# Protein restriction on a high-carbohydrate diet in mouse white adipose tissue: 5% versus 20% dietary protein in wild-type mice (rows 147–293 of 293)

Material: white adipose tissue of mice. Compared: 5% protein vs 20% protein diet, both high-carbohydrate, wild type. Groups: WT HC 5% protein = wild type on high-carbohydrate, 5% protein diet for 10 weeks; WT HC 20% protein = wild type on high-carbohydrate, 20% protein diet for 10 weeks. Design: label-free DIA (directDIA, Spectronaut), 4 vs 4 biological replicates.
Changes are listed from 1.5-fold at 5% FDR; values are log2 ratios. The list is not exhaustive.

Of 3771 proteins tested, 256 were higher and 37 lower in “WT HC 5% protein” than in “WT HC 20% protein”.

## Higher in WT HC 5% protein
Gene name	Accession	Description	Log2 ratio	q
Etfb	Q9DCW4	Electron transfer flavoprotein subunit beta	+1.3	0.03
Cox4i1	P19783	Cytochrome c oxidase subunit 4 isoform 1, mitochondrial	+1.3	0.05
Ptcd3	Q14C51	Small ribosomal subunit protein mS39	+1.3	0.04
Mrpl43	Q99N89	Large ribosomal subunit protein mL43	+1.2	0.05
Mrpl19	Q9D338	Large ribosomal subunit protein bL19m	+1.2	0.04
Pcca	Q91ZA3	Propionyl-CoA carboxylase alpha chain, mitochondrial	+1.2	0.04
Ndufa13	Q9ERS2	NADH dehydrogenase [ubiquinone] 1 alpha subcomplex subunit 13	+1.2	0.04
Pygl	Q9ET01	Glycogen phosphorylase, liver form	+1.2	0.03
Etfa	Q99LC5	Electron transfer flavoprotein subunit alpha, mitochondrial	+1.2	0.04
Ndufb4	Q9CQC7	NADH dehydrogenase [ubiquinone] 1 beta subcomplex subunit 4	+1.2	0.04
Uqcrc2	Q9DB77	Cytochrome b-c1 complex subunit 2, mitochondrial	+1.2	0.04
Mtnd5	P03921	NADH-ubiquinone oxidoreductase chain 5	+1.2	0.05
Mrpl37	Q921S7	Large ribosomal subunit protein mL37	+1.2	0.04
Mrpl44	Q9CY73	Large ribosomal subunit protein mL44	+1.2	0.04
Ndufb6	Q3UIU2	NADH dehydrogenase [ubiquinone] 1 beta subcomplex subunit 6	+1.2	0.04
Timm44	O35857	Mitochondrial import inner membrane translocase subunit TIM44	+1.2	0.03
Clybl	Q8R4N0	Citramalyl-CoA lyase, mitochondrial	+1.2	0.04
Sdha	Q8K2B3	Succinate dehydrogenase [ubiquinone] flavoprotein subunit, mitochondrial	+1.2	0.04
Mrpl15	Q9CPR5	Large ribosomal subunit protein uL15m	+1.2	0.04
Hint2	Q9D0S9	Adenosine 5'-monophosphoramidase HINT2	+1.2	0.04
Ndufa9	Q9DC69	NADH dehydrogenase [ubiquinone] 1 alpha subcomplex subunit 9, mitochondrial	+1.2	0.04
Agpat2	Q8K3K7	1-acyl-sn-glycerol-3-phosphate acyltransferase beta	+1.2	0.03
Hsd17b12	O70503	Very-long-chain 3-oxoacyl-CoA reductase	+1.2	0.04
Tkt	P40142	Transketolase	+1.2	0.04
Ndufa2	Q9CQ75	NADH dehydrogenase [ubiquinone] 1 alpha subcomplex subunit 2	+1.2	0.04
Cox20	Q9D7J4	Cytochrome c oxidase assembly protein COX20, mitochondrial	+1.2	0.04
Mlycd	Q99J39	Malonyl-CoA decarboxylase, mitochondrial	+1.2	0.04
Lpin1	Q91ZP3	Phosphatidate phosphatase LPIN1	+1.2	0.03
Sdhb	Q9CQA3	Succinate dehydrogenase [ubiquinone] iron-sulfur subunit, mitochondrial	+1.2	0.04
Slc25a35	Q5SWT3	Solute carrier family 25 member 35	+1.2	0.03
Scd1	P13516	Acyl-CoA desaturase 1	+1.2	0.03
Ptgr3	Q8BGC4	Prostaglandin reductase-3	+1.1	0.03
Ak2	Q9WTP6	Adenylate kinase 2, mitochondrial	+1.1	0.03
Lrpprc	Q6PB66	Leucine-rich PPR motif-containing protein, mitochondrial	+1.1	0.03
Nfu1	Q9QZ23	NFU1 iron-sulfur cluster scaffold homolog, mitochondrial	+1.1	0.03
Ndufs3	Q9DCT2	NADH dehydrogenase [ubiquinone] iron-sulfur protein 3, mitochondrial	+1.1	0.04
Ecsit	A0A0R4J174	Isoform of Q9QZH6, Evolutionarily conserved signaling intermediate in Toll pathway, mitochondrial	+1.1	0.04
Ptrh2	Q8R2Y8	Peptidyl-tRNA hydrolase 2, mitochondrial	+1.1	0.03
Timm8b	P62077	Mitochondrial import inner membrane translocase subunit Tim8 B	+1.1	0.03
Acads	Q07417	Short-chain specific acyl-CoA dehydrogenase, mitochondrial	+1.1	0.04
Bckdha	Q3U3J1	Isoform of P50136, 2-oxoisovalerate dehydrogenase subunit alpha	+1.1	0.04
Hadh	Q61425	Hydroxyacyl-coenzyme A dehydrogenase, mitochondrial	+1.1	0.04
Poldip2	Q91VA6	Polymerase delta-interacting protein 2	+1.1	0.03
Fdps	Q920E5	Farnesyl pyrophosphate synthase	+1.1	0.04
Letm1	Q9Z2I0	Mitochondrial proton/calcium exchanger protein	+1.1	0.05
Timm10b	Q9WV96	Mitochondrial import inner membrane translocase subunit Tim10 B	+1.1	0.03
Hibadh	Q99L13	3-hydroxyisobutyrate dehydrogenase, mitochondrial	+1.1	0.03
Cnst	Q8CBC4	Consortin	+1.1	0.05
Prdx3	P20108	Thioredoxin-dependent peroxide reductase, mitochondrial	+1.1	0.04
Apool	Q78IK4	MICOS complex subunit Mic27	+1.1	0.05
Mrps7	Q80X85	Small ribosomal subunit protein uS7m	+1.1	0.04
Timm9	Q9WV98	Mitochondrial import inner membrane translocase subunit Tim9	+1.1	0.03
Tbrg4	Q91YM4	FAST kinase domain-containing protein 4	+1.1	0.04
Mpc1	P63030	Mitochondrial pyruvate carrier 1	+1.1	0.04
Taldo1	Q93092	Transaldolase	+1.1	0.03
Echdc1	Q9D9V3	Ethylmalonyl-CoA decarboxylase	+1.1	0.03
Mrpl12	Q9DB15	Large ribosomal subunit protein bL12m	+1.0	0.04
Tars2	Q3UQ84	Threonine--tRNA ligase, mitochondrial	+1.0	0.04
Rtn4ip1	Q924D0	NAD(P)H oxidoreductase RTN4IP1, mitochondrial	+1.0	0.05
Hars2	Q99KK9	Histidine--tRNA ligase, mitochondrial	+1.0	0.04
Mtx2	O88441	Metaxin-2	+1.0	0.05
Dhodh	O35435	Dihydroorotate dehydrogenase (quinone), mitochondrial	+1.0	0.03
Decr1	Q9CQ62	2,4-dienoyl-CoA reductase [(3E)-enoyl-CoA-producing], mitochondrial	+1.0	0.04
Samm50	Q8BGH2	Sorting and assembly machinery component 50 homolog	+1.0	0.04
Miga2	Q8BK03	Mitoguardin 2	+1.0	0.04
Afg3l2	Q8JZQ2	Mitochondrial inner membrane m-AAA protease component AFG3L2	+1.0	0.03
Sco1	Q5SUC9	Protein SCO1 homolog, mitochondrial	+1.0	0.03
Atad3a	Q925I1	ATPase family AAA domain-containing protein 3A	+1.0	0.04
Abcd3	P55096	ATP-binding cassette sub-family D member 3	+1.0	0.04
Tmem177	Q8BPE4	Transmembrane protein 177	+1.0	0.04
Acss3	Q14DH7	Acyl-CoA synthetase short-chain family member 3, mitochondrial	+1.0	0.04
Dap3	Q9ER88	Small ribosomal subunit protein mS29	+1.0	0.04
Hspa9	P38647	Stress-70 protein, mitochondrial	+1.0	0.04
Mrpl13	Q9D1P0	Large ribosomal subunit protein uL13m	+1.0	0.03
Mid1ip1	Q9CQ20	Mid1-interacting protein 1	+1.0	0.04
Mrpl48	A0A140LHT6	Isoform of Q8JZS9, Ribosomal_S10 domain-containing protein	+1.0	0.05
Pgd	Q9DCD0	6-phosphogluconate dehydrogenase, decarboxylating	+1.0	0.03
Atp5mk	Q78IK2	ATP synthase F(0) complex subunit k, mitochondrial	+1.0	0.05
Immt	Q8CAQ8	MICOS complex subunit Mic60	+1.0	0.05
Hspd1	P63038	60 kDa heat shock protein, mitochondrial	+0.9	0.04
Acot13	Q9CQR4	Acyl-coenzyme A thioesterase 13	+0.9	0.05
Mrpl38	Q8K2M0	Large ribosomal subunit protein mL38	+0.9	0.04
Bphl	Q8R164	Serine hydrolase BPHL	+0.9	0.04
Uck1	P52623	Uridine-cytidine kinase 1	+0.9	0.04
Slc25a10	Q9QZD8	Mitochondrial dicarboxylate carrier	+0.9	0.03
Auh	Q9JLZ3	Methylglutaconyl-CoA hydratase, mitochondrial	+0.9	0.03
Gpx4	O70325	Phospholipid hydroperoxide glutathione peroxidase GPX4	+0.9	0.03
Pmpcb	Q9CXT8	Mitochondrial-processing peptidase subunit beta	+0.9	0.04
Aacs	Q9D2R0	Acetoacetyl-CoA synthetase	+0.9	0.03
Urod	P70697	Uroporphyrinogen decarboxylase	+0.9	0.04
Ndufb3	Q9CQZ6	NADH dehydrogenase [ubiquinone] 1 beta subcomplex subunit 3	+0.9	0.04
Mcat	Q8R3F5	Malonyl-CoA-acyl carrier protein transacylase, mitochondrial	+0.9	0.04
Nubpl	Q9CWD8	Iron-sulfur cluster transfer protein NUBPL	+0.9	0.03
Pccb	Q99MN9	Propionyl-CoA carboxylase beta chain, mitochondrial	+0.9	0.04
Mmut	P16332	Methylmalonyl-CoA mutase, mitochondrial	+0.9	0.03
Pmpca	Q9DC61	Mitochondrial-processing peptidase subunit alpha	+0.9	0.03
Tsfm	Q9CZR8	Elongation factor Ts, mitochondrial	+0.9	0.05
Cyp2d22	Q9JKY7	Cytochrome P450 CYP2D22	+0.9	0.03
Hibch	Q8QZS1	3-hydroxyisobutyryl-CoA hydrolase, mitochondrial	+0.9	0.04
Pxdn	Q3UQ28	Peroxidasin homolog	+0.9	0.05
Ak3	Q9WTP7	GTP:AMP phosphotransferase AK3, mitochondrial	+0.9	0.03
Fahd2a	Q3TC72	Oxaloacetate tautomerase Fahd2a, mitochondrial	+0.8	0.03
Lactb2	Q99KR3	Endoribonuclease LACTB2	+0.8	0.03
Hsdl2	Q2TPA8	Hydroxysteroid dehydrogenase-like protein 2	+0.8	0.05
Cyp51a1	Q8K0C4	Lanosterol 14-alpha demethylase	+0.8	0.05
Cyp27a1	Q9DBG1	Sterol 26-hydroxylase, mitochondrial	+0.8	0.04
Lonp1	Q8CGK3	Lon protease homolog, mitochondrial	+0.8	0.05
Acss2	Q9QXG4	Acetyl-coenzyme A synthetase, cytoplasmic	+0.8	0.03
Acat2	Q8CAY6	Acetyl-CoA acetyltransferase, cytosolic	+0.8	0.04
Pck1	Q9Z2V4	Phosphoenolpyruvate carboxykinase, cytosolic [GTP]	+0.8	0.05
Nudt12	Q9DCN1	NAD-capped RNA hydrolase NUDT12	+0.8	0.03
Eci2	Q9WUR2	Enoyl-CoA delta isomerase 2	+0.8	0.03
Mmab	Q9D273	Corrinoid adenosyltransferase MMAB	+0.8	0.05
Tomm40	Q9QYA2	Mitochondrial import receptor subunit TOM40 homolog	+0.8	0.04
Aifm2	Q8BUE4	Ferroptosis suppressor protein 1	+0.8	0.03
Rmdn3	Q3UJU9	Regulator of microtubule dynamics protein 3	+0.8	0.04
Phb1	P67778	Prohibitin 1	+0.8	0.04
Armc1	Q9D7A8	Armadillo repeat-containing protein 1	+0.8	0.05
Clpx	Q9JHS4	ATP-dependent clpX-like chaperone, mitochondrial	+0.8	0.03
Dhrs7b	Q99J47	Dehydrogenase/reductase SDR family member 7B	+0.8	0.03
Nudt7	Q99P30	Peroxisomal coenzyme A diphosphatase NUDT7	+0.8	0.03
Btf3l4	Q9CQH7	Transcription factor BTF3 homolog 4	+0.8	0.04
Nkiras2	Q9CR56	NF-kappa-B inhibitor-interacting Ras-like protein 2	+0.8	0.03
Mavs	Q8VCF0	Mitochondrial antiviral-signaling protein	+0.8	0.05
Nudt19	P11930	Acyl-coenzyme A diphosphatase NUDT19	+0.7	0.05
Comt	O88587	Catechol O-methyltransferase	+0.7	0.03
Pcyt2	Q922E4	Ethanolamine-phosphate cytidylyltransferase	+0.7	0.03
Hacl1	Q9QXE0	2-hydroxyacyl-CoA lyase 1	+0.7	0.05
Ccdc90b	Q8C3X2	Coiled-coil domain-containing protein 90B, mitochondrial	+0.7	0.04
Phb2	O35129	Prohibitin-2	+0.7	0.04
Trap1	Q9CQN1	Heat shock protein 75 kDa, mitochondrial	+0.7	0.03
Adhfe1	Q8R0N6	Hydroxyacid-oxoacid transhydrogenase, mitochondrial	+0.7	0.04
Opa3	Q505D7	Optic atrophy 3 protein homolog	+0.7	0.04
Timm50	Q9D880	Mitochondrial import inner membrane translocase subunit TIM50	+0.7	0.04
Ctsd	P18242	Cathepsin D	+0.7	0.03
Acad9	Q8JZN5	Complex I assembly factor ACAD9, mitochondrial	+0.7	0.05
Acad11	Q80XL6	Acyl-CoA dehydrogenase family member 11	+0.7	0.04
Psph	Q99LS3	Phosphoserine phosphatase	+0.7	0.04
Pfkp	Q9WUA3	ATP-dependent 6-phosphofructokinase, platelet type	+0.6	0.04
Srp54	P14576	Signal recognition particle subunit SRP54	+0.6	0.04
Tomm70	Q9CZW5	Mitochondrial import receptor subunit TOM70	+0.6	0.04
Abhd6	Q8R2Y0	Monoacylglycerol lipase ABHD6	+0.6	0.05
Gsto1	O09131	Glutathione S-transferase omega-1	+0.6	0.05
Ca5b	Q9QZA0	Carbonic anhydrase 5B, mitochondrial	+0.6	0.05
Pex14	Q9R0A0	Peroxisomal membrane protein PEX14	+0.6	0.04
Acsl1	P41216	Long-chain-fatty-acid--CoA ligase 1	+0.6	0.05
Naa50	Q6PGB6	N-alpha-acetyltransferase 50	+0.6	0.04